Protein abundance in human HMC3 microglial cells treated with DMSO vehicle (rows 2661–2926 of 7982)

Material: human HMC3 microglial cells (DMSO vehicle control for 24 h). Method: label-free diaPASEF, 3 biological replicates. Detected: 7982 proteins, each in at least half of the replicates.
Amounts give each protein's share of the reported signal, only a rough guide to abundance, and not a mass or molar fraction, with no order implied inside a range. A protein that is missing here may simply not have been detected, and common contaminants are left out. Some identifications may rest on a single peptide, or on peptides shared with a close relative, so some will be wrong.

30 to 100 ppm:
{"gene": "AAMP", "protein name": "Angio-associated migratory cell protein"}
{"gene": "ABCE1", "protein name": "ATP-binding cassette sub-family E member 1"}
{"gene": "ACOT7", "protein name": "Cytosolic acyl coenzyme A thioester hydrolase"}
{"gene": "ACSL1", "protein name": "Long-chain-fatty-acid--CoA ligase 1"}
{"gene": "AFAP1L1", "protein name": "Actin filament-associated protein 1-like 1"}
{"gene": "AGL", "protein name": "Glycogen debranching enzyme"}
{"gene": "AGTRAP", "protein name": "Type-1 angiotensin II receptor-associated protein"}
{"gene": "AIMP2", "protein name": "Aminoacyl tRNA synthase complex-interacting multifunctional protein 2"}
{"gene": "AKAP1", "protein name": "A-kinase anchor protein 1, mitochondrial"}
{"gene": "AKT1S1", "protein name": "Proline-rich AKT1 substrate 1"}
{"gene": "ALG5", "protein name": "Dolichyl-phosphate beta-glucosyltransferase"}
{"gene": "ANKZF1", "protein name": "tRNA endonuclease ANKZF1"}
{"gene": "ANO10", "protein name": "Anoctamin-10"}
{"gene": "AP1G1", "protein name": "AP-1 complex subunit gamma-1"}
{"gene": "AP3B1", "protein name": "AP-3 complex subunit beta-1"}
{"gene": "AP3D1", "protein name": "AP-3 complex subunit delta-1"}
{"gene": "ARF5", "protein name": "ADP-ribosylation factor 5"}
{"gene": "ATG9A", "protein name": "Autophagy-related protein 9A"}
{"gene": "ATP13A1", "protein name": "Endoplasmic reticulum transmembrane helix translocase"}
{"gene": "B4GALT5", "protein name": "Beta-1,4-galactosyltransferase 5"}
{"gene": "BAD", "protein name": "Bcl2-associated agonist of cell death"}
{"gene": "BAIAP2L1", "protein name": "BAR/IMD domain-containing adapter protein 2-like 1"}
{"gene": "BAZ1A", "protein name": "Bromodomain adjacent to zinc finger domain protein 1A"}
{"gene": "BIN1/AMPH", "protein name": "Myc box-dependent-interacting protein 1"}
{"gene": "BRD1", "protein name": "Bromodomain-containing protein 1"}
{"gene": "BSDC1", "protein name": "BSD domain-containing protein 1"}
{"gene": "BTF3L4", "protein name": "Transcription factor BTF3 homolog 4"}
{"gene": "C11orf98", "protein name": "Uncharacterized protein C11orf98"}
{"gene": "CACNA2D1", "protein name": "Voltage-dependent calcium channel subunit alpha-2/delta-1"}
{"gene": "CAPN5", "protein name": "Calpain-5"}
{"gene": "CASK", "protein name": "Peripheral plasma membrane protein CASK"}
{"gene": "CCDC12", "protein name": "Coiled-coil domain-containing protein 12"}
{"gene": "CCDC50", "protein name": "Coiled-coil domain-containing protein 50"}
{"gene": "CCNA2", "protein name": "Cyclin-A2"}
{"gene": "CD320", "protein name": "CD320 antigen"}
{"gene": "CDC20", "protein name": "Cell division cycle protein 20 homolog"}
{"gene": "CDC40", "protein name": "Pre-mRNA-processing factor 17"}
{"gene": "CDC42BPB", "protein name": "Serine/threonine-protein kinase MRCK beta"}
{"gene": "CDC42EP3", "protein name": "Cdc42 effector protein 3"}
{"gene": "CDCA3", "protein name": "Cell division cycle-associated protein 3"}
{"gene": "CDK2", "protein name": "Cyclin-dependent kinase 2"}
{"gene": "CDK9", "protein name": "Cyclin-dependent kinase 9"}
{"gene": "CEP170", "protein name": "Centrosomal protein of 170 kDa"}
{"gene": "CIAO1", "protein name": "Probable cytosolic iron-sulfur protein assembly protein CIAO1"}
{"gene": "CKAP2", "protein name": "Cytoskeleton-associated protein 2"}
{"gene": "CKS1B", "protein name": "Cyclin-dependent kinases regulatory subunit 1"}
{"gene": "CMC1", "protein name": "COX assembly mitochondrial protein homolog"}
{"gene": "CNOT1", "protein name": "CCR4-NOT transcription complex subunit 1"}
{"gene": "COL11A1", "protein name": "Collagen alpha-1(XI) chain"}
{"gene": "COL12A1", "protein name": "Collagen alpha-1(XII) chain"}
{"gene": "COL6A2", "protein name": "Collagen alpha-2(VI) chain"}
{"gene": "COPS2", "protein name": "COP9 signalosome complex subunit 2"}
{"gene": "COPS5", "protein name": "COP9 signalosome complex subunit 5"}
{"gene": "CPAP", "protein name": "Centrosomal P4.1-associated protein"}
{"gene": "CRELD2", "protein name": "Protein disulfide isomerase CRELD2"}
{"gene": "CSTF1", "protein name": "Cleavage stimulation factor subunit 1"}
{"gene": "CTBP1", "protein name": "C-terminal-binding protein 1"}
{"gene": "CTCF", "protein name": "Transcriptional repressor CTCF"}
{"gene": "CTSC", "protein name": "Dipeptidyl peptidase 1"}
{"gene": "DAPK3", "protein name": "Death-associated protein kinase 3"}
{"gene": "DCBLD2", "protein name": "Discoidin, CUB and LCCL domain-containing protein 2"}
{"gene": "DCXR", "protein name": "L-xylulose reductase"}
{"gene": "DDX10", "protein name": "Probable ATP-dependent RNA helicase DDX10"}
{"gene": "DDX19A/DDX19B", "protein name": "ATP-dependent RNA helicase DDX19A"}
{"gene": "DDX51", "protein name": "ATP-dependent RNA helicase DDX51"}
{"gene": "DDX54", "protein name": "ATP-dependent RNA helicase DDX54"}
{"gene": "DEGS1", "protein name": "Sphingolipid delta(4)-desaturase DES1"}
{"gene": "DHRS1", "protein name": "Dehydrogenase/reductase SDR family member 1"}
{"gene": "DLG3", "protein name": "Disks large homolog 3"}
{"gene": "DMAP1", "protein name": "DNA methyltransferase 1-associated protein 1"}
{"gene": "DNAJB2", "protein name": "DnaJ homolog subfamily B member 2"}
{"gene": "DNAJC13", "protein name": "DnaJ homolog subfamily C member 13"}
{"gene": "DNAJC19", "protein name": "Mitochondrial import inner membrane translocase subunit TIM14"}
{"gene": "DNM2/DNM1/DNM3", "protein name": "Dynamin-2"}
{"gene": "DST", "protein name": "Dystonin"}
{"gene": "EDC3", "protein name": "Enhancer of mRNA-decapping protein 3"}
{"gene": "EFL1", "protein name": "Elongation factor-like GTPase 1"}
{"gene": "EIF3K", "protein name": "Eukaryotic translation initiation factor 3 subunit K"}
{"gene": "EIF3M", "protein name": "Eukaryotic translation initiation factor 3 subunit M"}
{"gene": "ENG", "protein name": "Endoglin"}
{"gene": "EPHB4", "protein name": "Ephrin type-B receptor 4"}
{"gene": "EPS15L1", "protein name": "Epidermal growth factor receptor substrate 15-like 1"}
{"gene": "ERGIC2", "protein name": "Endoplasmic reticulum-Golgi intermediate compartment protein 2"}
{"gene": "FCF1", "protein name": "rRNA-processing protein FCF1 homolog"}
{"gene": "FGF17", "protein name": "Fibroblast growth factor 17"}
{"gene": "FMR1", "protein name": "Fragile X messenger ribonucleoprotein 1"}
{"gene": "FOXK1", "protein name": "Forkhead box protein K1"}
{"gene": "FOXRED1", "protein name": "FAD-dependent oxidoreductase domain-containing protein 1"}
{"gene": "FSCN1", "protein name": "Fascin"}
{"gene": "GABARAP", "protein name": "Gamma-aminobutyric acid receptor-associated protein"}
{"gene": "GALNT3", "protein name": "Polypeptide N-acetylgalactosaminyltransferase 3"}
{"gene": "GFER", "protein name": "FAD-linked sulfhydryl oxidase ALR"}
{"gene": "GFM2", "protein name": "Ribosome-releasing factor 2, mitochondrial"}
{"gene": "GINS3", "protein name": "DNA replication complex GINS protein PSF3"}
{"gene": "GLIPR1", "protein name": "Glioma pathogenesis-related protein 1"}
{"gene": "GMDS", "protein name": "GDP-mannose 4,6 dehydratase"}
{"gene": "GNPTAB", "protein name": "N-acetylglucosamine-1-phosphotransferase subunits alpha/beta"}
{"gene": "GOLGA5", "protein name": "Golgin subfamily A member 5"}
{"gene": "GOLT1B", "protein name": "Vesicle transport protein GOT1B"}
{"gene": "HDAC2", "protein name": "Histone deacetylase 2"}
{"gene": "HEXIM1", "protein name": "Protein HEXIM1"}
{"gene": "HMOX1", "protein name": "Heme oxygenase 1"}
{"gene": "HNRNPLL", "protein name": "Heterogeneous nuclear ribonucleoprotein L-like"}
{"gene": "HSD17B12", "protein name": "Very-long-chain 3-oxoacyl-CoA reductase"}
{"gene": "IER3IP1", "protein name": "Immediate early response 3-interacting protein 1"}
{"gene": "IGSF8", "protein name": "Immunoglobulin superfamily member 8"}
{"gene": "IPO7", "protein name": "Importin-7"}
{"gene": "ITGB5", "protein name": "Integrin beta-5"}
{"gene": "ITPRIP", "protein name": "Inositol 1,4,5-trisphosphate receptor-interacting protein"}
{"gene": "KDM1A", "protein name": "Lysine-specific histone demethylase 1A"}
{"gene": "KIAA1191", "protein name": "Putative monooxygenase p33MONOX"}
{"gene": "KIF11", "protein name": "Kinesin-like protein KIF11"}
{"gene": "KIF20B", "protein name": "Kinesin-like protein KIF20B"}
{"gene": "KNSTRN", "protein name": "Small kinetochore-associated protein"}
{"gene": "LMF2", "protein name": "Lipase maturation factor 2"}
{"gene": "LPCAT1", "protein name": "Lysophosphatidylcholine acyltransferase 1"}
{"gene": "LRRC20", "protein name": "Leucine-rich repeat-containing protein 20"}
{"gene": "LRRC47", "protein name": "Leucine-rich repeat-containing protein 47"}
{"gene": "LRRC8A", "protein name": "Volume-regulated anion channel subunit LRRC8A"}
{"gene": "LSG1", "protein name": "Large subunit GTPase 1 homolog"}
{"gene": "LSM1", "protein name": "U6 snRNA-associated Sm-like protein LSm1"}
{"gene": "LSM14A", "protein name": "Protein LSM14 homolog A"}
{"gene": "LYPLA1", "protein name": "Acyl-protein thioesterase 1"}
{"gene": "MCM3AP", "protein name": "Germinal-center associated nuclear protein"}
{"gene": "MCMBP", "protein name": "Mini-chromosome maintenance complex-binding protein"}
{"gene": "MED21", "protein name": "Mediator of RNA polymerase II transcription subunit 21"}
{"gene": "MED22", "protein name": "Mediator of RNA polymerase II transcription subunit 22"}
{"gene": "MFGE8", "protein name": "Lactadherin"}
{"gene": "MMAB", "protein name": "Corrinoid adenosyltransferase MMAB"}
{"gene": "MOB1B/MOB1A", "protein name": "MOB kinase activator 1B"}
{"gene": "MOXD1", "protein name": "DBH-like monooxygenase protein 1"}
{"gene": "MPHOSPH8", "protein name": "M-phase phosphoprotein 8"}
{"gene": "MRPL42", "protein name": "Large ribosomal subunit protein mL42"}
{"gene": "MRPL45", "protein name": "Large ribosomal subunit protein mL45"}
{"gene": "MRPL52", "protein name": "Large ribosomal subunit protein mL52"}
{"gene": "MSH3", "protein name": "DNA mismatch repair protein Msh3"}
{"gene": "MSH6", "protein name": "DNA mismatch repair protein Msh6"}
{"gene": "MYADM", "protein name": "Myeloid-associated differentiation marker"}
{"gene": "MYO18A", "protein name": "Unconventional myosin-XVIIIa"}
{"gene": "NCS1", "protein name": "Neuronal calcium sensor 1"}
{"gene": "NDC1", "protein name": "Nucleoporin NDC1"}
{"gene": "NDUFS5", "protein name": "NADH dehydrogenase [ubiquinone] iron-sulfur protein 5"}
{"gene": "NEDD4", "protein name": "E3 ubiquitin-protein ligase NEDD4"}
{"gene": "NEGR1", "protein name": "Neuronal growth regulator 1"}
{"gene": "NELFA", "protein name": "Negative elongation factor A"}
{"gene": "NELFB", "protein name": "Negative elongation factor B"}
{"gene": "NELFE", "protein name": "Negative elongation factor E"}
{"gene": "NF2", "protein name": "Merlin"}
{"gene": "NFIX", "protein name": "Nuclear factor 1 X-type"}
{"gene": "NIP7", "protein name": "60S ribosome subunit biogenesis protein NIP7 homolog"}
{"gene": "NIPA1", "protein name": "Magnesium transporter NIPA1"}
{"gene": "NKRF", "protein name": "NF-kappa-B-repressing factor"}
{"gene": "NOB1", "protein name": "RNA-binding protein NOB1"}
{"gene": "NUDCD1", "protein name": "NudC domain-containing protein 1"}
{"gene": "OXA1L", "protein name": "Mitochondrial inner membrane protein OXA1L"}
{"gene": "PAK1IP1", "protein name": "p21-activated protein kinase-interacting protein 1"}
{"gene": "PCYOX1L", "protein name": "Prenylcysteine oxidase 1-like"}
{"gene": "PDCD5", "protein name": "Programmed cell death protein 5"}
{"gene": "PDE12", "protein name": "2',5'-phosphodiesterase 12"}
{"gene": "PDP1", "protein name": "[Pyruvate dehydrogenase [acetyl-transferring]]-phosphatase 1, mitochondrial"}
{"gene": "PFDN4", "protein name": "Prefoldin subunit 4"}
{"gene": "PIEZO1", "protein name": "Piezo-type mechanosensitive ion channel component 1"}
{"gene": "PLCH1", "protein name": "1-phosphatidylinositol 4,5-bisphosphate phosphodiesterase eta-1"}
{"gene": "PLK1", "protein name": "Serine/threonine-protein kinase PLK1"}
{"gene": "POLR1D", "protein name": "DNA-directed RNA polymerases I and III subunit RPAC2"}
{"gene": "PPOX", "protein name": "Protoporphyrinogen oxidase"}
{"gene": "PPP1R13L", "protein name": "RelA-associated inhibitor"}
{"gene": "PPP6R3", "protein name": "Serine/threonine-protein phosphatase 6 regulatory subunit 3"}
{"gene": "PRPSAP2/PRPSAP1", "protein name": "Phosphoribosyl pyrophosphate synthase-associated protein 2"}
{"gene": "PSMB5", "protein name": "Proteasome subunit beta type-5"}
{"gene": "PSMG1", "protein name": "Proteasome assembly chaperone 1"}
{"gene": "PTDSS2", "protein name": "Phosphatidylserine synthase 2"}
{"gene": "PTPRF", "protein name": "Receptor-type tyrosine-protein phosphatase F"}
{"gene": "RALBP1", "protein name": "RalA-binding protein 1"}
{"gene": "RANBP3", "protein name": "Ran-binding protein 3"}
{"gene": "RAP2A/RAP2B/RAP2C", "protein name": "Ras-related protein Rap-2a"}
{"gene": "RB1", "protein name": "Retinoblastoma-associated protein"}
{"gene": "RB1CC1", "protein name": "RB1-inducible coiled-coil protein 1"}
{"gene": "RBMS3", "protein name": "RNA-binding motif, single-stranded-interacting protein 3"}
{"gene": "RBPJ", "protein name": "Recombining binding protein suppressor of hairless"}
{"gene": "RCOR3/RCOR1", "protein name": "REST corepressor 3"}
{"gene": "RDH13", "protein name": "Retinol dehydrogenase 13"}
{"gene": "REEP6", "protein name": "Receptor expression-enhancing protein 6"}
{"gene": "RETREG2", "protein name": "Reticulophagy regulator 2"}
{"gene": "RNF20", "protein name": "E3 ubiquitin-protein ligase BRE1A"}
{"gene": "RNMT", "protein name": "mRNA cap guanine-N(7) methyltransferase"}
{"gene": "RPRD2", "protein name": "Regulation of nuclear pre-mRNA domain-containing protein 2"}
{"gene": "RSRC2", "protein name": "Arginine/serine-rich coiled-coil protein 2"}
{"gene": "RTF1", "protein name": "RNA polymerase-associated protein RTF1 homolog"}
{"gene": "RUNX3/RUNX2", "protein name": "Runt-related transcription factor 3"}
{"gene": "SCN5A/SCN11A/SCN10A", "protein name": "Sodium channel protein type 5 subunit alpha"}
{"gene": "SCRN1", "protein name": "Secernin-1"}
{"gene": "SELENOH", "protein name": "Selenoprotein H"}
{"gene": "SETD3", "protein name": "Actin-histidine N-methyltransferase"}
{"gene": "SFT2D2", "protein name": "Vesicle transport protein SFT2B"}
{"gene": "SLC12A2", "protein name": "Solute carrier family 12 member 2"}
{"gene": "SLC35B2", "protein name": "Adenosine 3'-phospho 5'-phosphosulfate transporter 1"}
{"gene": "SLC4A7", "protein name": "Sodium bicarbonate cotransporter 3"}
{"gene": "SMAD3/SMAD2/SMAD1/…", "protein name": "Mothers against decapentaplegic homolog 3"}
{"gene": "SMARCA1", "protein name": "SWI/SNF-related matrix-associated actin-dependent regulator of chromatin subfamily A member 1"}
{"gene": "SMCHD1", "protein name": "Structural maintenance of chromosomes flexible hinge domain-containing protein 1"}
{"gene": "SNAP91/PICALM", "protein name": "Clathrin coat assembly protein AP180"}
{"gene": "SNRNP27", "protein name": "U4/U6.U5 small nuclear ribonucleoprotein 27 kDa protein"}
{"gene": "SNRPD1", "protein name": "Small nuclear ribonucleoprotein Sm D1"}
{"gene": "SNX2/SNX1", "protein name": "Sorting nexin-2"}
{"gene": "SNX3", "protein name": "Sorting nexin-3"}
{"gene": "SNX4", "protein name": "Sorting nexin-4"}
{"gene": "SPATS2", "protein name": "Spermatogenesis-associated serine-rich protein 2"}
{"gene": "SPECC1", "protein name": "Cytospin-B"}
{"gene": "SPOUT1", "protein name": "28S rRNA (uridine-N(3))-methyltransferase"}
{"gene": "SRCAP", "protein name": "Helicase SRCAP"}
{"gene": "SRI", "protein name": "Sorcin"}
{"gene": "SRPK1", "protein name": "SRSF protein kinase 1"}
{"gene": "STAG1", "protein name": "Cohesin subunit SA-1"}
{"gene": "STXBP1", "protein name": "Syntaxin-binding protein 1"}
{"gene": "SUN1", "protein name": "SUN domain-containing protein 1"}
{"gene": "SUZ12", "protein name": "Polycomb protein SUZ12"}
{"gene": "SYPL1", "protein name": "Synaptophysin-like protein 1"}
{"gene": "TAF12", "protein name": "Transcription initiation factor TFIID subunit 12"}
{"gene": "TAF4", "protein name": "Transcription initiation factor TFIID subunit 4"}
{"gene": "TAF6", "protein name": "Transcription initiation factor TFIID subunit 6"}
{"gene": "TAF8", "protein name": "Transcription initiation factor TFIID subunit 8"}
{"gene": "TAP2", "protein name": "Antigen peptide transporter 2"}
{"gene": "TAPBP", "protein name": "Tapasin"}
{"gene": "TBC1D23", "protein name": "TBC1 domain family member 23"}
{"gene": "TBL1X/TBL1Y/TBL1XR1", "protein name": "F-box-like/WD repeat-containing protein TBL1X"}
{"gene": "TDRKH", "protein name": "Tudor and KH domain-containing protein"}
{"gene": "TEAD3", "protein name": "Transcriptional enhancer factor TEF-5"}
{"gene": "THOC1", "protein name": "THO complex subunit 1"}
{"gene": "THOP1", "protein name": "Thimet oligopeptidase"}
{"gene": "TIMM10B", "protein name": "Mitochondrial import inner membrane translocase subunit Tim10 B"}
{"gene": "TIMM17A", "protein name": "Mitochondrial import inner membrane translocase subunit Tim17-A"}
{"gene": "TMEM205", "protein name": "Transmembrane protein 205"}
{"gene": "TMEM230", "protein name": "Transmembrane protein 230"}
{"gene": "TMTC3", "protein name": "Protein O-mannosyl-transferase TMTC3"}
{"gene": "TOP3A", "protein name": "DNA topoisomerase 3-alpha"}
{"gene": "TRABD", "protein name": "TraB domain-containing protein"}
{"gene": "TRIAP1", "protein name": "TP53-regulated inhibitor of apoptosis 1"}
{"gene": "TRIP11", "protein name": "Thyroid receptor-interacting protein 11"}
{"gene": "TRIP13", "protein name": "Pachytene checkpoint protein 2 homolog"}
{"gene": "TRIQK", "protein name": "Triple QxxK/R motif-containing protein"}
{"gene": "TRMT6", "protein name": "tRNA (adenine(58)-N(1))-methyltransferase non-catalytic subunit TRM6"}
{"gene": "TSSC4", "protein name": "U5 small nuclear ribonucleoprotein TSSC4"}
{"gene": "TST", "protein name": "Thiosulfate sulfurtransferase"}
{"gene": "TWF1", "protein name": "Twinfilin-1"}
{"gene": "TXNRD2", "protein name": "Thioredoxin reductase 2, mitochondrial"}
{"gene": "UBA2", "protein name": "SUMO-activating enzyme subunit 2"}
{"gene": "UBA6", "protein name": "Ubiquitin-like modifier-activating enzyme 6"}
{"gene": "UBE2G1", "protein name": "Ubiquitin-conjugating enzyme E2 G1"}
{"gene": "UBE2K", "protein name": "Ubiquitin-conjugating enzyme E2 K"}
{"gene": "UBE2Z", "protein name": "Ubiquitin-conjugating enzyme E2 Z"}
{"gene": "UGP2", "protein name": "UTP--glucose-1-phosphate uridylyltransferase"}
{"gene": "UNC119B/UNC119", "protein name": "Protein unc-119 homolog B"}
{"gene": "VAMP7", "protein name": "Vesicle-associated membrane protein 7"}
{"gene": "VPS29", "protein name": "Vacuolar protein sorting-associated protein 29"}
{"gene": "VPS72", "protein name": "Vacuolar protein sorting-associated protein 72 homolog"}
{"gene": "WDR82", "protein name": "WD repeat-containing protein 82"}
{"gene": "YES1/SRC", "protein name": "Tyrosine-protein kinase Yes"}
{"gene": "YKT6", "protein name": "Synaptobrevin homolog YKT6"}
{"gene": "YTHDC1", "protein name": "YTH domain-containing protein 1"}
{"gene": "ZC3H15", "protein name": "Zinc finger CCCH domain-containing protein 15"}
{"gene": "ZC3H18", "protein name": "Zinc finger CCCH domain-containing protein 18"}
{"gene": "ZCCHC10", "protein name": "Zinc finger CCHC domain-containing protein 10"}
{"gene": "ZNF462", "protein name": "Zinc finger protein 462"}
{"gene": "ZNF592", "protein name": "Zinc finger protein 592"}
{"gene": "ZNF800", "protein name": "Zinc finger protein 800"}